Mouse hepatocytes from lobule layer 8 compared with layer 1, sorted by CD73 and E-cadherin [1-255 of 510]

Mouse hepatocytes were sorted by flow cytometry into eight layers along the liver lobule, using CD73, which is higher near the central vein, and E-cadherin, which is higher towards the portal side. This comparison sets the cells of layer 8 against those of layer 1, the two extremes of the sorted series. Both sets were measured by label-free mass spectrometry.

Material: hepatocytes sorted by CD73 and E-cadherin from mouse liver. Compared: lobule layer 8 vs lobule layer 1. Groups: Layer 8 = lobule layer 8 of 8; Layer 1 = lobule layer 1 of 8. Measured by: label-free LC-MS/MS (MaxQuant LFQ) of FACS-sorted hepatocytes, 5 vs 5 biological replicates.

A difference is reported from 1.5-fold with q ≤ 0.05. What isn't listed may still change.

Of 2845 proteins compared, 199 were higher and 311 lower in “Layer 8” than in “Layer 1”.

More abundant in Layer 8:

| symbol | protein name | factor |
| --- | --- | --- |
| Hal | Histidine ammonia-lyase | 11000x |
| Aldh1b1 | Aldehyde dehydrogenase X, mitochondrial | 11000x |
| Gldc | Glycine dehydrogenase (decarboxylating), mitochondrial | 2200x |
| Gls2 | Glutaminase liver isoform, mitochondrial | 820x |
| Sfxn1 | Sideroflexin-1 | 800x |
| Cyp2f2 | Cytochrome P450 2F2 | 250x |
| Cryl1 | Lambda-crystallin homolog | 240x |
| Arg1 | Arginase-1 | 30x |
| Gde1 | Glycerophosphodiester phosphodiesterase 1 | 30x |
| Cps1 | Carbamoyl-phosphate synthase [ammonia], mitochondrial | 19x |
| Ass1 | Argininosuccinate synthase | 16x |
| Uroc1 | Urocanate hydratase | 16x |
| Hsd17b13 | 17-beta-hydroxysteroid dehydrogenase 13 | 15x |
| Etnppl | Ethanolamine-phosphate phospho-lyase | 13x |
| Ak4 | Adenylate kinase 4, mitochondrial | 9.5x |
| Pck1 | Phosphoenolpyruvate carboxykinase, cytosolic [GTP] | 7.6x |
| Asl | Argininosuccinate lyase | 6.8x |
| Ftcd | Formimidoyltransferase-cyclodeaminase | 6.4x |
| Acly | ATP-citrate synthase | 4.9x |
| Rdh16f2 | Cis-retinol/3alpha hydroxysterol short-chain dehydrogenase-like protein | 4.9x |
| Got1 | Aspartate aminotransferase, cytoplasmic | 4.5x |
| C5 | Complement C5 | 4.5x |
| Supt16h | FACT complex subunit SPT16 | 4.4x |
| Gm2a | Ganglioside GM2 activator | 4.4x |
| Slc38a4 | Sodium-coupled neutral amino acid transporter 4 | 4.3x |
| Gsta1 | Glutathione S-transferase A1 | 4.3x |
| Tfr2 | Transferrin receptor protein 2 | 4.2x |
| As3mt | Arsenite methyltransferase | 4.1x |
| S100a1 | Protein S100-A1 | 4x |
| Eppk1 | Epiplakin | 3.9x |
| Rida | 2-iminobutanoate/2-iminopropanoate deaminase | 3.8x |
| Serpina1e | Alpha-1-antitrypsin 1-5 | 3.8x |
| Agxt | Alanine--glyoxylate aminotransferase | 3.7x |
| Fbp1 | Fructose-1,6-bisphosphatase 1 | 3.7x |
| Otc | Ornithine transcarbamylase, mitochondrial | 3.6x |
| Sc5d | Lathosterol oxidase | 3.6x |
| Cfh | Complement factor H | 3.6x |
| Hsd11b1 | 11-beta-hydroxysteroid dehydrogenase 1 | 3.4x |
| Aldob | Fructose-bisphosphate aldolase B | 3.2x |
| Gstp1/Gstp2 | Glutathione S-transferase P 1 | 3.2x |
| Ugt1a9 | UDP-glucuronosyltransferase 1A9 | 3.2x |
| Aox3 | Aldehyde oxidase 3 | 3.2x |
| Ethe1 | Persulfide dioxygenase ETHE1, mitochondrial | 3.2x |
| Prkag1 | 5'-AMP-activated protein kinase subunit gamma-1 | 3.2x |
| Gsta2 | Glutathione S-transferase A2 | 3x |
| Tkfc | Triokinase/FMN cyclase | 3x |
| C8a | Complement component C8 alpha chain | 2.9x |
| Kyat1 | Kynurenine--oxoglutarate transaminase 1 | 2.8x |
| Idi1 | Isopentenyl-diphosphate Delta-isomerase 1 | 2.8x |
| Aass | Alpha-aminoadipic semialdehyde synthase, mitochondrial | 2.7x |
| Urad | 2-oxo-4-hydroxy-4-carboxy-5-ureidoimidazoline decarboxylase | 2.7x |
| Ca14 | Carbonic anhydrase 14 | 2.7x |
| Ctsc | Dipeptidyl peptidase 1 | 2.6x |
| Keg1 | Glycine N-acyltransferase-like protein Keg1 | 2.6x |
| Rpl22l1 | Ribosomal protein eL22-like 1 | 2.6x |
| Elovl2 | Very long chain fatty acid elongase 2 | 2.6x |
| Umps | Uridine 5'-monophosphate synthase | 2.5x |
| Slc25a12 | Electrogenic aspartate/glutamate antiporter SLC25A12, mitochondrial | 2.5x |
| Stat3 | Signal transducer and activator of transcription 3 | 2.5x |
| Cth | Cystathionine gamma-lyase | 2.5x |
| Dhcr7 | 7-dehydrocholesterol reductase | 2.5x |
| Mov10 | Putative helicase MOV-10 | 2.5x |
| Slc38a3 | Sodium-coupled neutral amino acid transporter 3 | 2.4x |
| Sqor | Sulfide:quinone oxidoreductase, mitochondrial | 2.4x |
| Ndufaf7 | Protein arginine methyltransferase NDUFAF7, mitochondrial | 2.3x |
| Alcam | CD166 antigen | 2.3x |
| Pklr | Pyruvate kinase PKLR | 2.3x |
| Cbs | Cystathionine beta-synthase | 2.3x |
| Alb | Albumin | 2.3x |
| Mup20 | Major urinary protein 20 | 2.3x |
| Kynu | Kynureninase | 2.3x |
| C8b | Complement component C8 beta chain | 2.3x |
| Selenbp2 | Methanethiol oxidase | 2.3x |
| Mug2 | Murinoglobulin-2 | 2.3x |
| Parp1 | Poly [ADP-ribose] polymerase 1 | 2.3x |
| Sorbs2 | Sorbin and SH3 domain-containing protein 2 | 2.3x |
| Gys2 | Glycogen [starch] synthase, liver | 2.2x |
| Scd1/Scd3/Scd2 | Acyl-CoA desaturase 1 | 2.2x |
| Khk | Ketohexokinase | 2.2x |
| Cfhr4 | Complement factor H-related 4 | 2.2x |
| Gpi | Glucose-6-phosphate isomerase | 2.1x |
| Akr1e2 | 1,5-anhydro-D-fructose reductase | 2.1x |
| Gapdh | Glyceraldehyde-3-phosphate dehydrogenase | 2.1x |
| Dmac2 | Distal membrane arm assembly complex 2 | 2.1x |
| Acat3 | Acetyl-Coenzyme A acetyltransferase 3 | 2.1x |
| Pfkl | ATP-dependent 6-phosphofructokinase, liver type | 2.1x |
| Acaca | Acetyl-CoA carboxylase 1 | 2.1x |
| Tars1 | Threonine--tRNA ligase 1, cytoplasmic | 2.1x |
| Nampt | Nicotinamide phosphoribosyltransferase | 2.1x |
| Cyp2a12 | Cytochrome P450 2A12 | 2x |
| Endog | Endonuclease G, mitochondrial | 2x |
| Qprt | Nicotinate-nucleotide pyrophosphorylase [carboxylating] | 2x |
| Fasn | Fatty acid synthase | 2x |
| Pter | N-acetyltaurine hydrolase | 2x |
| Tubb2a | Tubulin beta-2A chain | 2x |
| C8g | Complement component C8 gamma chain | 2x |
| Mtnd4 | NADH-ubiquinone oxidoreductase chain 4 | 2x |
| Gusb | Beta-glucuronidase | 2x |
| Fga | Fibrinogen alpha chain | 2x |
| Gnmt | Glycine N-methyltransferase | 2x |
| Bola3 | BolA-like protein 3 | 2x |
| Oxnad1 | Oxidoreductase NAD-binding domain-containing protein 1 | 2x |
| Hoga1 | 4-hydroxy-2-oxoglutarate aldolase, mitochondrial | 1.9x |
| Myh14 | Myosin-14 | 1.9x |
| S100a13 | Protein S100-A13 | 1.9x |
| Uox | Uricase | 1.9x |
| Mal2 | Protein MAL2 | 1.9x |
| Suclg1 | Succinate--CoA ligase [ADP/GDP-forming] subunit alpha, mitochondrial | 1.9x |
| Aldh1l1 | Cytosolic 10-formyltetrahydrofolate dehydrogenase | 1.9x |
| Kyat3 | Kynurenine--oxoglutarate transaminase 3 | 1.8x |
| Kgd4 | Alpha-ketoglutarate dehydrogenase component 4 | 1.8x |
| Gamt | Guanidinoacetate N-methyltransferase | 1.8x |
| Rdh13 | Retinol dehydrogenase 13 | 1.8x |
| Hpx | Hemopexin | 1.8x |
| Fkbp11 | Peptidyl-prolyl cis-trans isomerase FKBP11 | 1.8x |
| Tdo2 | Tryptophan 2,3-dioxygenase | 1.8x |
| Eno1 | Alpha-enolase | 1.8x |

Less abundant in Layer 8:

| gene name | description | factor |
| --- | --- | --- |
| Slc1a2 | Excitatory amino acid transporter 2 | 960x |
| Glul | Glutamine synthetase | 690x |
| Cyp2a5/Cyp2a4 | Cytochrome P450 2A5 | 610x |
| Cyp4a14 | Cytochrome P450 4A14 | 300x |
| Cyp2c37 | Cytochrome P450 2C37 | 200x |
| Aldh3a2 | Aldehyde dehydrogenase family 3 member A2 | 180x |
| Oat | Ornithine aminotransferase, mitochondrial | 180x |
| Lhpp | Phospholysine phosphohistidine inorganic pyrophosphate phosphatase | 120x |
| Cyp2e1 | Cytochrome P450 2E1 | 54x |
| Hsd3b7 | 3 beta-hydroxysteroid dehydrogenase type 7 | 54x |
| Slc22a1 | Solute carrier family 22 member 1 | 52x |
| Lgals1 | Galectin-1 | 47x |
| Gulo | L-gulonolactone oxidase | 41x |
| Cyp2c29 | Cytochrome P450 2C29 | 38x |
| Cyp1a2 | Cytochrome P450 1A2 | 32x |
| Csad | Cysteine sulfinic acid decarboxylase | 27x |
| Cyp2c50 | Cytochrome P450 2C50 | 27x |
| Ces2c | Acylcarnitine hydrolase | 26x |
| Cyp2c54 | Cytochrome P450 2C54 | 22x |
| Cyp4a10 | Cytochrome P450 4A10 | 19x |
| Hspb1 | Heat shock protein beta-1 | 18x |
| Rdh16 | Retinol dehydrogenase 16 | 13x |
| Cyp2c40 | Cytochrome P450 2C40 | 12x |
| Cyp4a12b | Cytochrome P450 4A12B | 12x |
| Acot2 | Acyl-coenzyme A thioesterase 2, mitochondrial | 12x |
| Ermp1 | Endoplasmic reticulum metallopeptidase 1 | 11x |
| Rgn | Regucalcin | 11x |
| Cyp3a11 | Cytochrome P450 3A11 | 9.8x |
| Cyp2c68 | Cytochrome P450, family 2, subfamily c, polypeptide 68 | 9.5x |
| Cyp2c67 | Cytochrome P450, family 2, subfamily c, polypeptide 67 | 9.1x |
| Gstm3 | Glutathione S-transferase Mu 3 | 8.9x |
| C6 | Complement component C6 | 8.7x |
| Acot1 | Acyl-coenzyme A thioesterase 1 | 8.6x |
| Acot3 | Acyl-coenzyme A thioesterase 3 | 8.6x |
| Cyp2b10 | Cytochrome P450 | 7.7x |
| Plbd1 | Phospholipase B-like 1 | 7.2x |
| Pon1 | Serum paraoxonase/arylesterase 1 | 7.1x |
| Pfkfb1 | 6-phosphofructo-2-kinase/fructose-2,6-bisphosphatase 1 | 6.9x |
| Rmdn2 | Regulator of microtubule dynamics protein 2 | 6.5x |
| Slc25a21 | Mitochondrial 2-oxodicarboxylate carrier | 6.4x |
| Tex264 | Testis-expressed protein 264 homolog | 6.4x |
| Pex11a | Peroxisomal membrane protein 11A | 6.3x |
| Rdh16f1 | RDH16 family member 1 | 6.2x |
| Aox1 | Aldehyde oxidase 1 | 6.1x |
| Tmem254 | Transmembrane protein 254 | 5.6x |
| Hspa1b/Hspa1a | Heat shock 70 kDa protein 1B | 5.3x |
| Mup8 | Major urinary protein 5 | 5.2x |
| Tbcel | Tubulin-specific chaperone cofactor E-like protein | 5.2x |
| Blvrb | Flavin reductase (NADPH) | 5.2x |
| Ca2 | Carbonic anhydrase 2 | 5.1x |
| Gstm2 | Glutathione S-transferase Mu 2 | 5x |
| Acot4 | Peroxisomal succinyl-coenzyme A thioesterase | 4.8x |
| Mup14 | Major urinary protein 12 | 4.8x |
| Creg1 | Protein CREG1 | 4.7x |
| Tmem97 | Sigma intracellular receptor 2 | 4.5x |
| Slco1b2 | Solute carrier organic anion transporter family member 1B2 | 4.5x |
| Fth1 | Ferritin heavy chain | 4.4x |
| Por | NADPH--cytochrome P450 reductase | 4.1x |
| Prodh | Proline dehydrogenase 1, mitochondrial | 4.1x |
| Tlcd2 | TLC domain-containing protein 2 | 4.1x |
| Nat8 | N-acetyltransferase 8 | 4.1x |
| Trim14 | Tripartite motif-containing protein 14 | 4x |
| Plin2 | Perilipin-2 | 4x |
| Hpgd | 15-hydroxyprostaglandin dehydrogenase [NAD(+)] | 4x |
| Fmo1 | Flavin-containing monooxygenase 1 | 4x |
| Entpd5 | Ectonucleoside triphosphate diphosphohydrolase 5 | 3.8x |
| Rnase4 | Ribonuclease 4 | 3.8x |
| Nceh1 | Neutral cholesterol ester hydrolase 1 | 3.6x |
| Gstm6 | Glutathione S-transferase Mu 6 | 3.5x |
| Acaa1b | 3-ketoacyl-CoA thiolase B, peroxisomal | 3.5x |
| Crat | Carnitine O-acetyltransferase | 3.4x |
| Chpt1 | Cholinephosphotransferase 1 | 3.4x |
| Gstt3 | Glutathione S-transferase theta-3 | 3.4x |
| Eml2 | Echinoderm microtubule-associated protein-like 2 | 3.3x |
| Cpox | Oxygen-dependent coproporphyrinogen-III oxidase, mitochondrial | 3.3x |
| Aldh1a1 | Aldehyde dehydrogenase 1A1 | 3.3x |
| Cyp4a12a | Cytochrome P450 4A12A | 3.3x |
| Rbp4 | Retinol-binding protein 4 | 3.2x |
| Gpd2 | Glycerol-3-phosphate dehydrogenase, mitochondrial | 3.2x |
| Ces2e | Pyrethroid hydrolase Ces2e | 3.2x |
| Cyb5a | Cytochrome b5 | 3.2x |
| Ugt1a2 | UDP-glucuronosyltransferase 1-2 | 3.1x |
| Mtarc2 | Mitochondrial amidoxime reducing component 2 | 3.1x |
| Ugt2b35 | UDP-glucuronosyltransferase | 3.1x |
| Sult1b1 | Sulfotransferase 1B1 | 3.1x |
| Dhrs7b | Dehydrogenase/reductase SDR family member 7B | 2.9x |
| Slc25a45 | Solute carrier family 25 member 45 | 2.9x |
| Acot8 | Acyl-coenzyme A thioesterase 8 | 2.9x |
| Cyp7b1 | Cytochrome P450 7B1 | 2.9x |
| Sult2a8 | Sulfotransferase 2A8 | 2.9x |
| Eci2 | Enoyl-CoA delta isomerase 2 | 2.8x |
| Manba | Beta-mannosidase | 2.8x |
| Creld1 | Protein disulfide isomerase Creld1 | 2.8x |
| Fam25a | Protein FAM25A | 2.8x |
| Dhrs1 | Dehydrogenase/reductase SDR family member 1 | 2.8x |
| Farp2 | FERM, ARHGEF and pleckstrin domain-containing protein 2 | 2.7x |
| Gda | Guanine deaminase | 2.7x |
| Alg5 | Dolichyl-phosphate beta-glucosyltransferase | 2.7x |
| Abhd16a | Phosphatidylserine lipase ABHD16A | 2.7x |
| Aqp9 | Aquaporin-9 | 2.7x |
| Ftl1 | Ferritin light chain 1 | 2.6x |
| Hsd17b11 | Estradiol 17-beta-dehydrogenase 11 | 2.6x |
| Cyp27a1 | Sterol 26-hydroxylase, mitochondrial | 2.6x |
| Smpd2 | Sphingomyelin phosphodiesterase 2 | 2.6x |
| Mrpl43 | Large ribosomal subunit protein mL43 | 2.6x |
| Adtrp | Androgen-dependent TFPI-regulating protein | 2.6x |
| Abcg2 | Broad substrate specificity ATP-binding cassette transporter ABCG2 | 2.5x |
| Flot2 | Flotillin-2 | 2.5x |
| Atg7 | Ubiquitin-like modifier-activating enzyme ATG7 | 2.5x |
| Pex19 | Peroxisomal biogenesis factor 19 | 2.5x |
| Abhd6 | Monoacylglycerol lipase ABHD6 | 2.5x |
| Arl6ip1 | ADP-ribosylation factor-like protein 6-interacting protein 1 | 2.4x |
| Abcd1 | ATP-binding cassette sub-family D member 1 | 2.4x |
| Rusf1 | RUS family member 1 | 2.4x |
| Ces1c | Carboxylesterase 1C | 2.4x |
| Tmem30a | Cell cycle control protein 50A | 2.4x |
| Tapt1 | Transmembrane anterior posterior transformation protein 1 | 2.4x |

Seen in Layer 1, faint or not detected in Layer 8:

| gene | name | replicates detected |
| --- | --- | --- |
| Cd36 | Platelet glycoprotein 4 | 5/5 |
| Vnn1 | Pantetheinase | 5/5 |
| Rdh9 | Cis-retinol/androgen dehydrogenase type 3 | 5/5 |
| Cyp7a1 | Cytochrome P450 7A1 | 5/5 |
| Mup17 | Major urinary protein 17 | 5/5 |
| Ormdl1 | ORM1-like protein 1 | 5/5 |
| Gba2 | Non-lysosomal glucosylceramidase | 5/5 |
| Chchd6 | MICOS complex subunit Mic25 | 4/5 |
| Marchf6 | E3 ubiquitin-protein ligase MARCHF6 | 5/5 |
| Selenoi | Ethanolaminephosphotransferase 1 | 5/5 |
| Retreg3 | Reticulophagy regulator 3 | 5/5 |
| Pdp2 | [Pyruvate dehydrogenase [acetyl-transferring]]-phosphatase 2, mitochondrial | 5/5 |
| Fmo2 | Dimethylaniline monooxygenase [N-oxide-forming] 2 | 5/5 |
| Qrsl1 | Glutamyl-tRNA(Gln) amidotransferase subunit A, mitochondrial | 4/5 |
| Slc16a10 | Monocarboxylate transporter 10 | 5/5 |
| Pid1 | PTB-containing, cubilin and LRP1-interacting protein | 4/5 |
| Abcg5 | ATP-binding cassette sub-family G member 5 | 5/5 |
| Dnajc13 | DnaJ heat shock protein family (Hsp40) member C13 | 4/5 |
| Serpina6 | Corticosteroid-binding globulin | 4/5 |
| Cyp20a1 | Cytochrome P450 20A1 | 4/5 |
| Cyp2c38 | Cytochrome P450 2C38 | 4/5 |

Layer 8 has more of the periportal enzymes of the urea cycle (Arg1, Ass1, Asl, Cps1), histidine breakdown (Hal, Uroc1, Ftcd), glutaminase Gls2 and gluconeogenic Pck1. Layer 1 has more of the pericentral markers glutamine synthetase, ornithine aminotransferase, the glutamate transporter Slc1a2, Cyp7a1 and many cytochromes P450. For the largest folds the protein is barely detected in one layer, so those magnitudes are imprecise, though their direction is consistent.